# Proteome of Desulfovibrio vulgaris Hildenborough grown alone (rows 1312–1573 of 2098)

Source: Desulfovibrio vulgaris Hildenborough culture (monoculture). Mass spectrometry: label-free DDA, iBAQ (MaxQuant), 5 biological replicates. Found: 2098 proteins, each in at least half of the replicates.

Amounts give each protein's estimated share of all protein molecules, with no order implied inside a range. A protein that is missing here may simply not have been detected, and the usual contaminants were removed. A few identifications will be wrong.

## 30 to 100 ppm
gene,name
cynT,Carbonic anhydrase
DVUA0097,Radical SAM domain protein
DVUA0120,"Type III secretion protein, putative"
DVU_0021,Conserved domain protein
DVU_0298,PBS lyase HEAT domain protein repeat-containing protein
DVU_0335,3-deoxy-D-manno-octulosonic acid transferase
DVU_0362,Aminotransferase class IV
DVU_0365,Multicopper polyphenol oxidase
DVU_0429,"Ech hydrogenase, subunit EchF, putative"
DVU_0538,"AP endonuclease, family 2"
DVU_0544,Biotin_lipoyl_2 domain-containing protein
DVU_0552,Glyco_trans_2-like domain-containing protein
DVU_0606,"Transcriptional regulator, ArsR family/methyltransferase, UbiE/COQ5 family"
DVU_0624,Cytochrome c nitrite reductase subunit NrfH
DVU_0654,"Peptidase, U32 family"
DVU_0735,MOSC domain protein
DVU_0770,Probable membrane transporter protein
DVU_0859,Yip1 domain-containing protein
DVU_0864,"Glycoprotease family protein, putative"
DVU_0896,"Lipoprotein, NLP/P60 family"
DVU_0921,"5-nitroimidazole antibiotic resistance protein, putative"
DVU_0965,Uncharacterized protein
DVU_0998,Heptosyltransferase family protein
DVU_1063,Transcriptional regulatory protein
DVU_1082,3-5 exonuclease domain protein
DVU_1102,"Baseplate assembly protein, putative"
DVU_1169,Methyl-accepting chemotaxis protein
DVU_1202,Cytidine/deoxycytidylate deaminase family protein
DVU_1241,Cupin_2 domain-containing protein
DVU_1245,"ABC transporter, ATP-binding protein"
DVU_1262,Twitching motility protein PilT
DVU_1272,"General secretion pathway protein E, putative"
DVU_1359,DUF3179 domain-containing protein
DVU_1390,Uncharacterized protein
DVU_1431,Hpt domain protein/STAS domain protein
DVU_1463,Precorrin-2 dehydrogenase
DVU_1545,Hemolysin-type calcium-binding repeat/calx-beta domain protein
DVU_1578,TPR domain protein
DVU_1631,Nucleotide-binding protein DVU_1631
DVU_1783,Cysteine-rich domain protein
DVU_1803,"Glycosyl transferase, group 1 family protein"
DVU_1912,t(6)A37 threonylcarbamoyladenosine biosynthesis protein TsaE
DVU_1945,"Pyruvate ferredoxin oxidoreductase, alpha subunit, putative"
DVU_2068,HD domain protein
DVU_2084,"Oligopeptide-binding protein, putative"
DVU_2239,"Glycosyl hydrolase, family 3"
DVU_2242,Asparaginase family protein
DVU_2289,"Hydrogenase, CooX subunit, putative"
DVU_2642,"Alanyl-tRNA synthetase family protein, putative"
DVU_2677,Histidine kinase
DVU_2788,"Transcriptional regulator, ArsR family"
DVU_2801,PAS domain-containing protein
DVU_2827,Sigma-54 dependent transcriptional regulator
DVU_2838,HDc domain-containing protein
DVU_2894,Sigma-54 dependent transcriptional regulator
DVU_2992,"Glycosyl transferase, group 2 family protein"
DVU_3006,"Polysaccharide biosynthesis protein/methyltransferase, putative"
DVU_3017,Conserved domain protein
DVU_3101,"TonB protein, putative"
DVU_3107,Cytochrome c family protein
DVU_3165,Conserved domain protein
DVU_3265,"Tartrate dehydratase beta subunit, putative"
DVU_3291,Glutamate synthase (NADPH)
flgG,Flagellar basal-body rod protein FlgG
fliG,Flagellar motor switch protein FliG
lpdA,"2-oxoglutarate dehydrogenase, E3 component, lipoamide dehydrogenase"
lpxK,Tetraacyldisaccharide 4'-kinase
mltG,Endolytic murein transglycosylase
mraZ,Transcriptional regulator MraZ
mtaD,5-methylthioadenosine/S-adenosylhomocysteine deaminase
nspC,Carboxynorspermidine/carboxyspermidine decarboxylase
pdxA,Pyridoxal phosphate biosynthetic protein PdxA
polA,DNA polymerase I
pomA,Chemotaxis protein PomA
rnc,Ribonuclease 3
rsmI,Ribosomal RNA small subunit methyltransferase I
ruvA,Holliday junction branch migration complex subunit RuvA
sun,Sun protein
surE,5'-nucleotidase SurE
trmH,tRNA (guanosine(18)-2-O)-methyltransferase

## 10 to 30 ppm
gene,protein
aroK,Shikimate kinase
aroK-2,Shikimate kinase
aroQ,3-dehydroquinate dehydratase
atpB,ATP synthase subunit a
cbiKc,Sirohydrochlorin cobaltochelatase CbiKC
chrB,ChrB protein
cls,Cardiolipin synthetase
coaD,Phosphopantetheine adenylyltransferase
cobM,Precorrin-4 C11-methyltransferase
cobO,Corrinoid adenosyltransferase
dut,Deoxyuridine 5-triphosphate nucleotidohydrolase
DVUA0028,PilZ domain-containing protein
DVUA0104,"Type III secretion inner membrane protein, HrcV family"
DVUA0113,"Type III secretion protein, YscD family"
DVUA0149,Uncharacterized protein
DVU_0027,"Membrane protein, putative"
DVU_0029,Hydantoinase/oxoprolinase family protein
DVU_0045,Flagellar protein
DVU_0054,Dihydrouridine synthase family protein
DVU_0082,NAD(P)-bd_dom domain-containing protein
DVU_0110,Sigma-54 dependent transcriptional regulator/response regulator
DVU_0200,Major head protein
DVU_0246,Phosphoenolpyruvate synthase
DVU_0257,"Acetyltransferase, GNAT family"
DVU_0258,Histidine kinase
DVU_0260,Response regulator
DVU_0279,Sulfate permease family protein
DVU_0280,"Glycosyl transferase, group 1 family protein"
DVU_0292,APH domain-containing protein
DVU_0340,"Acetyltransferase, CysE/LacA/LpxA/NodL family"
DVU_0344,Methyl-accepting chemotaxis protein
DVU_0399,Tetratricopeptide repeat protein
DVU_0408,Response regulator/sensory box/GGDEF domain/EAL domain protein
DVU_0439,YCII-related domain protein
DVU_0479,Non-specific serine/threonine protein kinase
DVU_0549,"High-affinity branched-chain amino acid ABC transporter, permease protein"
DVU_0561,"Glycosyl transferase, group 1 family protein"
DVU_0572,PilZ domain-containing protein
DVU_0584,"Transposase, putative"
DVU_0642,"Hydrolase, alpha/beta fold family"
DVU_0655,PHP domain protein
DVU_0659,DUF4851 domain-containing protein
DVU_0660,Phosphoesterase
DVU_0669,Nucleotid_trans domain-containing protein
DVU_0711,Uncharacterized protein
DVU_0739,AMMECR1 domain-containing protein
DVU_0744,Sigma-54 dependent transcriptional regulator/response regulator
DVU_0756,TPR domain protein
DVU_0805,Amino acid-binding protein
DVU_0862,Flagellar protein FliS
DVU_0865,Zinc metalloprotease
DVU_0908,"Iron-sulfur cluster-binding protein, putative"
DVU_0923,"Endoribonuclease, L-PSP family"
DVU_0924,Uncharacterized RNA methyltransferase DVU_0924
DVU_0936,HTH_17 domain-containing protein
DVU_0939,Uncharacterized protein
DVU_0945,Histidine kinase
DVU_0983,BFN domain-containing protein
DVU_0993,Uncharacterized protein
DVU_0999,"Thio:disulfide interchange protein, putative"
DVU_1032,Uncharacterized protein
DVU_1034,Uncharacterized protein
DVU_1219,Uncharacterized protein
DVU_1255,Sua5/YciO/YrdC/YwlC family protein
DVU_1270,Twitching motility protein
DVU_1371,"HAD-superfamily hydrolase, subfamily IA"
DVU_1442,"Flagellin FlaG, putative"
DVU_1445,Flagellar hook-length control domain protein
DVU_1456,GTP cyclohydrolase 1 type 2 homolog
DVU_1499,Uncharacterized protein
DVU_1509,"Transcriptional modulator of MazE/toxin, MazF"
DVU_1519,"Transcriptional regulator, putative"
DVU_1534,"Membrane protein, putative"
DVU_1548,"Outer membrane transport protein, OmpP1/FadL/TodX family"
DVU_1549,Methyltransf_25 domain-containing protein
DVU_1600,Adenylate cyclase
DVU_1606,"Potassium uptake protein, TrkA family"
DVU_1614,Iron-sulfur cluster-binding protein
DVU_1625,3-deoxy-D-manno-octulosonate 8-phosphate phosphatase KdsC
DVU_1630,"PTS system, IIA component"
DVU_1633,"PTS system, IIB component"
DVU_1662,Lipopolysaccharide export system permease protein LptF
DVU_1667,FtsK/SpoIIIE family protein
DVU_1671,"ABC transporter, ATP-binding protein/permease protein"
DVU_1672,DUF374 domain-containing protein
DVU_1683,Uncharacterized protein
DVU_1687,"Glycosyl transferase, group 2 family protein"
DVU_1747,"ATPase, histidine kinase-, DNA gyrase B-, and HSP90-like domain protein"
DVU_1748,Response_reg_2 domain-containing protein
DVU_1768,GTP-binding protein
DVU_1854,Uncharacterized protein
DVU_1881,PhoH family protein
DVU_1882,HDIG domain protein
DVU_1942,DAK2 domain/degV family protein
DVU_2020,PglZ domain-containing protein
DVU_2021,GTP-binding signal recognition particle
DVU_2026,Cytoplasmic protein
DVU_2035,Plasmid stabilization system family protein
DVU_2057,PSP1 C-terminal domain-containing protein
DVU_2075,ParA family protein
DVU_2175,"Adenine specific DNA methyltransferase, putative"
DVU_2210,TPR domain protein
DVU_2228,"MotB protein, putative"
DVU_2287,"Hydrogenase, CooK subunit, selenocysteine-containing, putative"
DVU_2302,"Glutathione-regulated potassium-efflux system protein KefB, putative"
DVU_2365,DUF1009 domain-containing protein
DVU_2380,"ABC transporter, ATP-binding protein"
DVU_2395,Histidine kinase
DVU_2436,5-deoxynucleotidase
DVU_2464,Uncharacterized protein
DVU_2470,"Membrane protein, putaive"
DVU_2471,"Oxidoreductase, selenocysteine-containing"
DVU_2547,"Transcriptional regulator, putative"
DVU_2609,"Chemotaxis MotB protein, putative"
DVU_2646,1-aminocyclopropane-1-carboxylate deaminase
DVU_2650,Uncharacterized protein
DVU_2675,"DNA-binding response regulator, LuxR family"
DVU_2773,"Membrane protein, putative"
DVU_2799,"Transcriptional regulator, MarR family"
DVU_2820,Amidohydrolase family protein
DVU_2828,"Site-specific recombinase, phage integrase family"
DVU_2896,TPR domain protein
DVU_2898,Acetyltransf_6 domain-containing protein
DVU_2934,Sigma-54 dependent transcriptional regulator/response regulator
DVU_2946,Uncharacterized protein
DVU_2963,Response regulator
DVU_2965,Uncharacterized protein
DVU_2970,"Acetyltransferase, GNAT family"
DVU_2995,"Glycosyl transferase, group 1 family protein"
DVU_3004,Radical SAM domain protein
DVU_3008,NeuB family protein
DVU_3009,Radical SAM domain protein
DVU_3019,Radical SAM/B12 binding domain protein
DVU_3023,Sigma-54 dependent DNA-binding response regulator
DVU_3036,DUF362 domain-containing protein
DVU_3049,Hemerythrin family protein
DVU_3070,Putative pre-16S rRNA nuclease
DVU_3076,Thioredoxin domain-containing protein
DVU_3077,AhpC/TSA family protein
DVU_3079,Glyoxalase family protein
DVU_3100,"Biopolymer transport protein, ExbD/TolR family"
DVU_3157,AB hydrolase-1 domain-containing protein
DVU_3158,"VacJ lipoprotein, putative"
DVU_3202,"Hydrolase, TatD family"
DVU_3238,Response regulator
DVU_3248,Efflux pump membrane transporter
DVU_3320,Conserved domain protein
DVU_3361,"ADP-heptose synthase, putative"
DVU_3364,DUF116 domain-containing protein
dxr,1-deoxy-D-xylulose 5-phosphate reductoisomerase
fsxA,FxsA protein
glnP,"Glutamine ABC transporter, permease protein"
gpmI,"2,3-bisphosphoglycerate-independent phosphoglycerate mutase"
hisH,Imidazole glycerol phosphate synthase subunit HisH
hupB,"DNA-binding protein HU, beta subunit"
hypA1,Hydrogenase maturation factor HypA 1
ispH,4-hydroxy-3-methylbut-2-enyl diphosphate reductase
ligA,DNA ligase
lipA,Lipoyl synthase
lolD,Lipoprotein-releasing system ATP-binding protein LolD
lysA-2,Diaminopimelate decarboxylase
malQ,4-alpha-glucanotransferase
mfd,Transcription-repair-coupling factor
motA-1,Chemotaxis protein MotA
mqnA,Chorismate dehydratase
murG,UDP-N-acetylglucosamine--N-acetylmuramyl-(pentapeptide) pyrophosphoryl-undecaprenol N-acetylglucosamine transferase
nhaC-2,Na+/H+ antiporter NhaC
nth,Endonuclease III
pcm,Protein-L-isoaspartate O-methyltransferase
pgm,"Phosphoglucomutase (alpha-D-glucose-1,6-bisphosphate-dependent)"
pgsA,CDP-diacylglycerol--glycerol-3-phosphate 3-phosphatidyltransferase
purU,Formyltetrahydrofolate deformylase
Q726C6,"flagellar basal body-associated protein, putative"
Q72D47,phosphate regulon transcriptional regulator PhoB
Q72G59,chromosomal replication initiator protein DnaA
radA,DNA repair protein RadA
relA,GTP pyrophosphokinase
rsmG,Ribosomal RNA small subunit methyltransferase G
selD,"Selenide, water dikinase"
suhB,Inositol-1-monophosphatase
trxB-1,Thioredoxin reductase
tsaD,tRNA N6-adenosine threonylcarbamoyltransferase